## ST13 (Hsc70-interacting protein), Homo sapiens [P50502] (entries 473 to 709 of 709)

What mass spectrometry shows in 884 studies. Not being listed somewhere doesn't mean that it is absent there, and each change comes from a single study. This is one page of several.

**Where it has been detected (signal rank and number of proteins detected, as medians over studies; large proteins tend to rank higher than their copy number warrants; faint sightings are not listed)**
- intermediate monocytes: no. 1100 of 4100 (1 study)
- BJ fibroblasts: no. 840 of 2500 (1 study)
- LS180 cells: no. 1800 of 11000 (1 study)
- OCI-AML3 cells: no. 910 of 2900 (1 study)
- saliva: no. 590 of 1200 (1 study)
- liver spheroids: no. 660 of 1500 (1 study)
- type 2 skeletal muscle fibers: no. 760 of 1900 (1 study)
- bile duct: no. 930 of 2800 (2 studies, 530 to 1300)
- HGEK-16 gingival keratinocytes (Homo sapiens with Aggregatibacter aphrophilus): no. 1000 of 3300 (1 study)
- MCF7-TR cells: no. 640 of 1300 (1 study)
- 3D bone model: no. 1100 of 3300 (1 study)
- NCI-H292 cells: no. 820 of 2000 (1 study)
- HGEK-16 gingival keratinocytes (Homo sapiens with Aggregatibacter aphrophilus with Aggregatibacter actinomycetemcomitans): no. 1100 of 3300 (1 study)
- type 1 skeletal muscle fibers: no. 800 of 1900 (1 study)
- H292 cells: no. 760 of 1700 (1 study)
- hTERT-BJ-5ta fibroblasts: no. 900 of 2300 (1 study)
- epithelium overlying fibroblastic foci: no. 940 of 2500 (1 study)
- SGBS preadipocytes: no. 960 of 2600 (1 study)
- HGEK-16 gingival keratinocytes (Homo sapiens with Aggregatibacter actinomycetemcomitans): no. 1100 of 3300 (1 study)
- hTERT RPE-1 cells: no. 1700 of 7800 (2 studies, 360 to 3000)
- cultured breast cell line: no. 1600 of 6900 (1 study)
- appendix: no. 880 of 2000 (1 study)
- epidermal keratinocytes: no. 1200 of 3400 (2 studies, 980 to 1300)
- cerebral cortex: no. 1600 of 6100 (2 studies, 310 to 2800)
- HGEK-16 gingival keratinocytes: no. 1100 of 3100 (1 study)
- RERF-LC-KJ cells: no. 1200 of 3300 (1 study)
- urine: no. 1000 of 2300 (4 studies, 830 to 1200)
- BPH1 cells: no. 840 of 1600 (1 study)
- HCA2 fibroblasts: no. 990 of 2000 (1 study)
- urothelial tumor cells: no. 1400 of 3700 (1 study)
- iPSC-derived cardioids: no. 1500 of 4600 (1 study)
- internal thoracic artery endothelial cells: no. 1200 of 3000 (1 study)
- N/TERT-1 keratinocytes: no. 1900 of 6900 (1 study)
- OV231 cells: no. 2000 of 7200 (1 study)
- myospheres: no. 1200 of 2500 (1 study)
- urothelial tumoroids: no. 1500 of 3800 (1 study)
- Kasumi-1 cells: no. 1600 of 4300 (2 studies, 160 to 3100)
- SCC-25 cells: no. 1400 of 3300 (1 study)
- decidua: no. 1100 of 1900 (1 study)
- skeletal muscle myotubes: no. 1500 of 3300 (1 study)
- WI-38 cells: no. 1500 of 2500 (1 study)
- placenta barrier model: no. 2500 of 7000 (1 study)
- skull bone marrow: no. 1900 of 4300 (1 study)
- skull: no. 1900 of 4200 (2 studies, 1000 to 2900)
- pelvis: no. 2600 of 5400 (1 study)
- vertebra: no. 2800 of 5700 (1 study)
- D283 Med cells: no. 3800 of 9600 (1 study)
- fibroblasts (Homo sapiens with Human betaherpesvirus 5): no. 4100 of 6900 (1 study)
- PEO1 cells: no. 4100 of 6300 (1 study)

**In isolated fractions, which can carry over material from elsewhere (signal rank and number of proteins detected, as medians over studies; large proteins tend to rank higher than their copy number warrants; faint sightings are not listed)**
- HEK293F cells, cytoplasm: no. 160 of 5700 (1 study)
- fibroblasts, cytosol: no. 160 of 6100 (1 study)
- K562 cells, lysosomal insoluble fraction: no. 130 of 3600 (1 study)
- fibroblasts, cytosol (Homo sapiens with Murine respirovirus): no. 170 of 5900 (1 study)
- fetal cortex cerebroids, cellular CHAPS-soluble fraction: no. 130 of 2700 (1 study)
- hippocampus, lysis buffer extract: no. 170 of 4300 (1 study)
- retina, lysis buffer extract: no. 200 of 4400 (1 study)
- NB-19 cells, culture medium: no. 95 of 750 (1 study)
- HIPEC cells, extracellular vesicles: no. 170 of 2200 (1 study)
- engineered vascular tissue, soluble extract: no. 330 of 8100 (1 study)
- kidney organoids, cellular fraction: no. 240 of 4100 (1 study)
- HIPEC cells, extracellular vesicles (Homo sapiens with Human betaherpesvirus 5): no. 180 of 2300 (1 study)
- Kelly cells, culture medium: no. 100 of 690 (1 study)
- K562 cells, NP-40-soluble fraction: no. 300 of 5400 (1 study)
- Huh7 cells, cytoplasm: no. 320 of 5700 (1 study)
- C-33 A cells, cytoplasm: no. 210 of 2300 (1 study)
- brain microvascular endothelial cells, extracellular vesicles: no. 230 of 2900 (1 study)
- 16HBE14o- cells, extracellular vesicles: no. 150 of 1200 (1 study)
- HEK293 cells, nucleoplasm: no. 280 of 4000 (1 study)
- breast cancer cell lines, culture medium: no. 180 of 1500 (1 study)
- hippocampus, extracellular vesicles: no. 140 of 870 (1 study)
- iPSC-derived cardiomyocytes, culture medium: no. 190 of 1500 (1 study)
- JEG-3 cells, extracellular vesicles (Homo sapiens with Zika virus): no. 190 of 1600 (1 study)
- retina, RIPA buffer extract: no. 320 of 4600 (1 study)
- lung, soluble fraction: no. 240 of 2300 (1 study)
- BLaER1 cells, chromatin: no. 350 of 4800 (1 study)
- HEK293T cells, microsomes: no. 440 of 6400 (1 study)
- metastatic melanoma tissue, extracellular vesicles: no. 440 of 6000 (1 study)
- bronchoalveolar lavage fluid, depleted of abundant proteins: no. 240 of 1700 (1 study)
- vascular smooth muscle cells, extracellular vesicles: no. 360 of 3900 (1 study)
- white matter, extracellular vesicles: no. 360 of 3500 (1 study)
- JEG-3 cells, extracellular vesicles: no. 250 of 1600 (1 study)
- K562 cells, lysosomes: no. 410 of 3700 (1 study)
- HBEC34-KT cells, culture medium: no. 480 of 5000 (1 study)
- hippocampus, RIPA buffer extract: no. 440 of 4200 (1 study)
- Expi293F cells, extracellular vesicles: no. 380 of 2900 (1 study)
- kidney organoids, extracellular matrix: no. 440 of 3500 (1 study)
- SiHa cells, cytoplasm: no. 340 of 2200 (1 study)
- brain, extracellular vesicles: no. 360 of 2400 (2 studies, 300 to 430)
- T-47D cells, extracellular vesicles: no. 200 of 690 (1 study)
- A549 cells, early endosomes (Homo sapiens with Influenza A virus): no. 640 of 7400 (1 study)
- 3D bone model, culture medium: no. 360 of 2300 (1 study)
- appendix, lysosome-enriched fraction: no. 360 of 2100 (1 study)
- A549 cells, late endosomes (Homo sapiens with Influenza A virus): no. 670 of 7200 (1 study)
- colorectal cancer organoids, culture medium: no. 480 of 3700 (1 study)
- blood plasma, extracellular vesicles: no. 230 of 880 (3 studies, 150 to 430)
- pancreatic cancer cell lines, culture medium: no. 510 of 4100 (1 study)
- LNCaP cells, extracellular vesicles: no. 490 of 3800 (1 study)
- HCC4018 cells, culture medium: no. 300 of 1500 (1 study)
- bone marrow mesenchymal stromal cells, culture medium: no. 350 of 1900 (1 study)
- dental pulp stem cells, culture medium: no. 390 of 2300 (1 study)
- MDA-MB-231 cells, extracellular vesicles: no. 370 of 2000 (1 study)
- stem cells from human exfoliated deciduous teeth, culture medium: no. 380 of 2100 (1 study)
- prefrontal cortex, extracellular vesicles: no. 240 of 820 (1 study)
- NCI-H2081 cells, culture medium: no. 320 of 1400 (1 study)
- PC-3 cells, extracellular vesicles: no. 510 of 3600 (1 study)
- urine, extracellular vesicles: no. 360 of 1700 (3 studies, 350 to 800)
- PANC-1 cells, extracellular vesicles: no. 440 of 2500 (1 study)
- HCT116 cells, cytoplasm: no. 480 of 3000 (2 studies, 170 to 790)
- HD-MB03 cells, nucleus: no. 410 of 2200 (1 study)
- HEK293 cells, culture medium: no. 450 of 2500 (1 study)
- lung cancer cell lines, culture medium: no. 590 of 4100 (1 study)
- Ewing sarcoma xenograft tumors, plasma membrane (Homo sapiens with Mus musculus): no. 390 of 1800 (1 study)
- HEK293T cells, culture medium: no. 360 of 1600 (1 study)
- Brodmann area 39 cortex, sarkosyl-insoluble fraction: no. 320 of 1200 (1 study)
- nasal epithelial cells, mucus: no. 580 of 4000 (1 study)
- HEK293T cells, lysosomes: no. 490 of 2700 (1 study)
- blood plasma, depleted of abundant proteins: no. 500 of 2600 (4 studies, 140 to 1300)
- HCT116 cells, membranes: no. 620 of 3800 (1 study)
- colorectal cancer cell lines, culture medium: no. 650 of 4100 (1 study)
- fetal cortex cerebroids, soluble ECM fraction: no. 550 of 2800 (1 study)
- NCI-H358 tumoroids, extracellular matrix extract: no. 520 of 2500 (1 study)
- HEK293F cells, nucleus: no. 750 of 5100 (1 study)
- bronchial epithelial cells, mucus: no. 680 of 4000 (1 study)
- Jurkat cells, extracellular vesicles: no. 710 of 4100 (2 studies, 380 to 1000)
- cancer-associated fibroblasts, culture medium: no. 730 of 4100 (1 study)
- amniotic fluid, extracellular vesicles: no. 800 of 4100 (2 studies, 360 to 1200)
- pancreatic cancer cell lines, cell surface: no. 850 of 3600 (1 study)
- virions (Human betaherpesvirus 5 with Homo sapiens): no. 780 of 2800 (1 study)
- HEK293T cells, mitochondria: no. 810 of 2900 (1 study)
- engineered vascular tissue, ECM-enriched extract (guanidine): no. 1400 of 7800 (1 study)
- brain white matter, myelin: no. 1100 of 4600 (1 study)
- retinal pigment epithelium, mitochondria-enriched fraction: no. 1100 of 4100 (1 study)
- HEK293 cells, mitochondria: no. 1500 of 7000 (2 studies, 1400 to 1600)
- iPSC-derived cardiac fibroblast matrix, decellularized extracellular matrix: no. 1700 of 5700 (1 study)
- angular gyrus, sarkosyl-insoluble fraction: no. 2100 of 7500 (1 study)

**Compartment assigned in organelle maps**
- cytosol: HFFF2 cells, U2OS cells, HEK293 cells, SGBS adipocytes, SGBS preadipocytes, THP-1 cells, HaCaT cells, CFBE41o- cells, A549 cells
- cytoplasm: MRC-5 cells, fibroblasts, liver

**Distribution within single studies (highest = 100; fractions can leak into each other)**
- haematopoietic and lymphoid cancer cell lines 100, kidney cancer cell lines 58, endometrium cancer cell lines 55, soft tissue cancer cell lines 53, down to biliary tract cancer cell lines 27
- HCC1569 cells 100, HCC1937 cells 46, HCC70 cells 39, HCC1187 cells 38, down to MCF7 cells 32
- HCC1419 cells 100, CAL-51 cells 66, HCC1143 cells 65, MDA-MB-157 cells 61, down to MCF7 cells 41
- SK-MEL-1 cells 100, G-361 cells 65, SK-MEL-3 cells 48, SH-4 cells 48, down to RPMI-7951 cells 36
- CAL-33 cells 100, HEK293T cells 90, Jurkat cells 62, SK-N-AS cells 38
- HEK293T cells 100, HCT116 cells 92, U2OS cells 78, RPE1 cells 50
- Hep3B cells 100, Huh7 cells 79, SNU-387 cells 76, HuH-6 cells 75, down to HLF cells 33
- Hep3B cells 100, PH5CH-LTm cells 85, Huh7 cells 79, Huh-6 cells 75, down to HLF cells 33
- CaOV3 cells 100, JHOC-5 cells 97, SK-OV-3 cells 78, IGROV1 cells 74, down to NIH:OVCAR-3 cells 42
- fractions of HEK293T cells: whole 100, microsomes 57, REEP5-positive ER membrane vesicles 26
- fractions of MDA-MB-231 cells: large extracellular vesicles 100, small extracellular vesicles 21, blebbisomes 20, motile vesicles 13

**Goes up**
- PeS-9 (4 µM, 48 h) vs DMSO vehicle, in human 22Rv1 prostate cancer cells: 1.7× (n=3)
- 22Rv1 prostate cancer cells vs benign RWPE-1 cells, both in MEM, in human 22Rv1 prostate cancer cells vs human RWPE-1 benign prostate epithelial cells: 2× (n=3)
- SARS-CoV-2 infection vs mock, in primary human brain astrocytes cultured from healthy cortical tissue: 1.4× (n=3)
- 24 h after induction vs uninduced, both DMSO vehicle, in chromatin fraction of human BLaER1 cells: 1.5× (n=3)
- COVID-19 patients vs healthy controls, in high-abundance-protein-depleted serum from adult humans: 1.4× (n=7)
- SARS-CoV-2 infection (24 h) vs mock, in human Calu-3 cells: 1.9× (n=3)
- subarachnoid hemorrhage vs control, in cerebrospinal fluid from human patients: 1.9× (n=4)
- luminespib vs DMSO, in CT5-3hTERT cancer-associated fibroblast spheroids: 1.6× (n=3)
- FBL knockdown vs scrambled control, 96 h, in cultured human cells: 1.4× (n=3)
- 30 days of differentiation vs undifferentiated stem cells, in human neocortex-derived neuroepithelial stem cell cultures: 1.6× (n=3)
- 60 days of differentiation vs undifferentiated stem cells, in human neocortex-derived neuroepithelial stem cell cultures: 1.6× (n=3)
- 90 days of differentiation vs undifferentiated stem cells, in human neocortex-derived neuroepithelial stem cell cultures: 1.6× (n=3)
- 120 days of differentiation vs undifferentiated stem cells, in human neocortex-derived neuroepithelial stem cell cultures: 1.5× (n=2)
- chronic heat stress 39 °C for 4 days vs 37 °C, Hsp90α knockout, in human HEK293T cells: 1.6× (n=3)
- MARCHF6 knockout vs non-targeting control, in human HEK293T cells: 1.5× (n=3)
- elesclomol with CuCl2 vs vehicle (DMSO), in human HT-1080 fibrosarcoma cells: 1.4× (n=3)
- 25 µM mitragynine (24 h) vs DMSO vehicle, in human HT-29 colorectal adenocarcinoma cells: 2× (n=5)
- ATP6V1E1 knockdown vs non-targeting control, in lysosomes isolated by Lyso-IP from human K562 CRISPRi cells (total lysosomal extract): 1.7× (n=3)
- LNCaP prostate cancer cells vs benign RWPE-1 cells, both in MEM, in human LNCaP prostate cancer cells vs human RWPE-1 benign prostate epithelial cells: 2.3× (n=3)
- day 10 vs day 1 of differentiation, without IGF1, in primary human myotubes differentiated in culture from skeletal muscle myoblasts in serum-free medium: 1.5× (n=4)
- day 10 vs day 1 of differentiation, with IGF1, in primary human myotubes differentiated in culture from skeletal muscle myoblasts in serum-free medium: 1.8× (n=4)
- day 8 vs day 0 of neuronal induction, 2D culture, in human ReNcell neural stem cells differentiated into neurons: 1.4× (n=2)
- postoperative leakage vs no leakage, day 1 after surgery, in postoperative abdominal drain fluid from patients after pancreatic surgery: 2.6× (n=14)
- reconditioning with whole blood vs decellularized, in tissue-engineered human veins: 5.1× (n=15)

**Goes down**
- doxycycline-induced EWSR1-FLI1 knockdown vs untreated, in human A673 Ewing sarcoma cells with doxycycline-inducible EWSR1-FLI1 shRNA: 2.1× (n=3)
- TGS1 knockdown vs control shRNA, in human acute myeloid leukaemia cells: 1.5× (n=3)
- colon tumour vs non-tumour mucosa, in extracellular vesicles isolated from the interstitium of human colon tissue: 2.8× (n=10)
- STM METTL3 inhibitor vs DMSO, in cultured human cells: 1.3× (n=4)
- Barrett's esophagus vs normal esophagus, in esophageal biopsies from humans: 2.3× (n=5)
- doxycycline-induced EWSR1-FLI1 knockdown vs untreated, in human EW-7 Ewing sarcoma cells with doxycycline-inducible EWSR1-FLI1 shRNA: 2.2× (n=3)
- invasive carcinoma vs FOXJ1-negative epithelium, in laser-microdissected epithelial cells from human fallopian tube lesions and high-grade serous carcinoma: 1.9× (n=6)
- Ngn2-induced neurons (18 days) vs hiPSCs, in human hiPSC-derived Ngn2-induced neurons vs human hiPSCs: 1.6× (n=2)
- Crohn's disease vs healthy control, in intestinal biopsies (ileum or colon) from newly diagnosed, treatment-naive patients and healthy controls: 1.8× (n=67)
- passage 0 vs day 17 of differentiation, in human induced pluripotent stem cells differentiated into keratinocytes in culture: 1.7× (n=5)
- day 7 of differentiation vs day 0 iPSCs, in human Ff-I01 iPSCs differentiated into hepatocyte-like cells in 2D culture: 2.3× (n=3)
- day 9 of differentiation vs day 0 iPSCs, in human Ff-I01 iPSCs differentiated into hepatocyte-like cells in 2D culture: 1.5× (n=3)
- day 11 of differentiation vs day 0 iPSCs, in human Ff-I01 iPSCs differentiated into hepatocyte-like cells in 2D culture: 1.8× (n=3)
- day 13 of differentiation vs day 0 iPSCs, in human Ff-I01 iPSCs differentiated into hepatocyte-like cells in 2D culture: 1.9× (n=3)
- day 17 of differentiation vs day 0 iPSCs, in human Ff-I01 iPSCs differentiated into hepatocyte-like cells in 2D culture: 3.1× (n=2)
- chronic BRAF-inhibitor resistant vs parental, both DMSO-treated, in human K029A melanoma cells: 1.6× (n=3)
- MDA-MB-231 triple-negative breast cancer cells vs non-tumorigenic MCF-10A cells, in human MDA-MB-231 breast cancer cells vs human MCF-10A breast epithelial cells: 1.9× (n=9)
- 500 nM brequinar (7 days) vs DMSO, in human PaTu-8902 pancreatic cancer cells: 1.4× (n=3)
- 5 uM brequinar (7 days) vs DMSO, in human PaTu-8902 pancreatic cancer cells: 1.3× (n=3)
- differentiated vs undifferentiated, wild type, in human SH-SY5Y neuroblastoma cells: 1.6× (n=3)
- retinoic acid in 10% FBS for 6 days vs undifferentiated, in human SH-SY5Y neuroblastoma cells: 1.7× (n=3)
- 2 days after wounding vs 1 day after wounding, in full-thickness skin biopsies from leg wounds of healthy older adults: 1.4× (n=14)

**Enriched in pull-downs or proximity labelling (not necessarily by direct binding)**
- FLAG-AK2 pull-down vs empty vector pull-down, both SDA crosslinked in cells, in anti-FLAG pull-downs from human 293 cells transfected with FLAG-AK2 vs anti-FLAG pull-downs from human 293 cells transfected with empty vector: 3.8× (n=3)
- PPAT antibody vs IgG control, in PPAT co-immunoprecipitations from human MTHFD1 K56R cells vs IgG co-immunoprecipitations from human MTHFD1 K56R cells: 2.2× (n=3)
- ATP5A pull-down vs mitochondrial-targeted control, empty vector, DMSO, in streptavidin pull-downs of mitochondrial fractions from human cultured cells expressing TurboID (BF) fusions: quantified only in ATP5A empty DMSO (n=3)
- SH-SZT2 pull-down (starved) vs SH-GFP pull-down, in anti-Strep pull-downs from human HEK293 Flp-In T-REx cells inducibly expressing SH-tagged bait: 14× (n=6)
- SLC12A6 pull-down vs GFP-SH control pull-down, in Strep-Tactin pull-downs from human HEK293 cells with doxycycline-induced tagged protein expression: 20× (n=2)
- alkyne probe ABP865 pull-down vs DMSO, in streptavidin pull-downs of probe-labelled HEK293 cell lysate: 2.7× (n=3)
- BioID2-LRRK2 pull-down vs BioID2 tag alone, in BioID2 streptavidin pull-downs from human HEK293T cells: 4.3× (n=9)
- EMC1-myc (Bpa variants) pull-down vs empty vector control, in anti-myc pull-downs from human HEK293T cells: 3× (n=4)
- TOMM22-FLAG pull-down vs empty vector pull-down, both after tBu-PhoX crosslinking, in anti-FLAG pull-downs from mitochondria of human HEK293T cells: 5.9× (n=5)
- anti-GR pull-down vs rabbit IgG pull-down, vehicle-treated cells, in chromatin RIME pull-downs from human NALM6 B-cell acute lymphoblastic leukemia cells: quantified only in GR vehicle (n=3)
- GFP-WDR34 full-length pull-down vs GFP alone, in anti-GFP pull-downs from human hTERT-RPE1 WDR34-knockout cells stably expressing GFP-tagged proteins: 5.1× (n=2)
- GFP-WDR34 wild type pull-down vs GFP alone, in GFP-Trap pull-downs from human RPE1 WDR34 knockout cells stably expressing GFP-tagged proteins: 2.9× (n=2)
- Env BioID vs negative control, in BioID proximity-labelled proteins from human T-REx HEK293 cells: 5.5× (n=4)
- NS2A BioID vs negative control, in BioID proximity-labelled proteins from human T-REx HEK293 cells: 14× (n=3)
- NS2B BioID vs negative control, in BioID proximity-labelled proteins from human T-REx HEK293 cells: 4.4× (n=4)
- NS4A BioID vs negative control, in BioID proximity-labelled proteins from human T-REx HEK293 cells: 4.9× (n=4)

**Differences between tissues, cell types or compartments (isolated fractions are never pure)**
- density fraction 7 (mitochondria-enriched EVs) vs fraction 4 (endo-lysosomal-enriched EVs), in extracellular vesicles isolated by density gradient from postmortem brain tissue of individuals with Alzheimer's disease: 1.5× lower (n=8)
- density fraction 8 vs fraction 1, in extracellular vesicles isolated by density gradient from postmortem brain tissue of individuals with Alzheimer's disease: 2.5× lower (n=5)
- nucleus vs cytosol, resting cells, in Homo sapiens CD4+ T cells: 4.4× lower (n=3)
- membrane/organelle fraction vs cytosol, resting cells, in Homo sapiens CD4+ T cells: 2.3× lower (n=3)
- isolated cerebral vessels vs bulk cortical tissue, in cortical brain tissue of healthy adult humans: 7.6× lower (n=4)
- supermeres vs extracellular vesicle pellet, 2D culture, in conditioned medium of human DiFi colorectal cancer cells: 4.4× higher (n=3)
- FOXJ1-positive vs FOXJ1-negative epithelium, in laser-microdissected epithelial cells from human fallopian tube lesions and high-grade serous carcinoma: 1.6× higher (n=25)
- fibroblastic foci vs IPF alveoli, in laser-capture microdissected formalin-fixed lung tissue from humans: 2× higher (n=12)
- nuclear fraction vs cytoplasmic fraction, in Homo sapiens HEK293F cells: 4.2× lower (n=4)
- microsomes vs cell lysate, in human HEK293T cells expressing cleavable epitope-tagged REEP5: 1.9× lower (n=3)
- microsomes vs cell lysate, in human HEK293T cells expressing cleavable epitope-tagged SEC61b: 1.9× lower (n=3)
- KURAMOCHI vs NIHOVCAR3 cells, in Homo sapiens: 1.5× higher (n=6)
- MCF-7 vs HEK293 cells, in Homo sapiens: 2.2× lower (n=3)
- SCC-25 cells vs HSC-6 cells, in Homo sapiens: 1.8× lower (n=3)
- small extracellular vesicles vs cell lysate, in human SW480 colorectal cancer cells: 1.9× lower (n=3)
- purified myelin vs white matter homogenate, in Homo sapiens white matter: 3.2× lower (n=2)

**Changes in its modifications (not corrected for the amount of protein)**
- K353 ubiquitination (GlyGly-Lys) (P50502): SARS-CoV-2 infection (24 h) vs mock, in human A549-ACE2 cells: 1.9× higher (n=4)
- K353 acetylation (P50502): HDAC3 knockout with catalytically inactive HDAC3 vs wild type, in human HAP1 cells: 1.4× higher (n=3)
- K360 acetylation (P50502): HDAC3 knockout with catalytically inactive HDAC3 vs wild type, in human HAP1 cells: 1.4× higher (n=3)
- K63 acetylation (P50502): HDAC3 knockout with catalytically inactive HDAC3 vs wild type, in human HAP1 cells: 1.9× higher (n=3)
- S181 phosphorylation (P50502): 10% serum (10 min) vs untreated, in human ML-1 cells: 23× lower (n=4)
- S51 phosphorylation (P50502): vvDD-IL2 vaccinia virus infection vs mock, in human PANC-1 pancreatic carcinoma cells: 1.6× higher (n=4)
- S75 phosphorylation (P50502): CT45 siRNA vs control siRNA, carboplatin, in human 59M ovarian cancer cells: 12× higher (n=4)
- S75 phosphorylation (P50502): cisplatin for 24 h vs untreated, V5 control cells, in human OVCAR5 ovarian cancer cells: 13× higher (n=4)
- S75 phosphorylation (P50502): cisplatin for 24 h vs untreated, V5-CT45 cells, in human OVCAR5 ovarian cancer cells: 3.5× higher (n=4)
- S76 phosphorylation (P50502): CT45 siRNA vs control siRNA, carboplatin, in human 59M ovarian cancer cells: 7.1× lower (n=4)
- S79 phosphorylation (P50502): Salmonella infection (2 h) vs uninfected, in human HCT116 cells: 1.8× lower (n=3)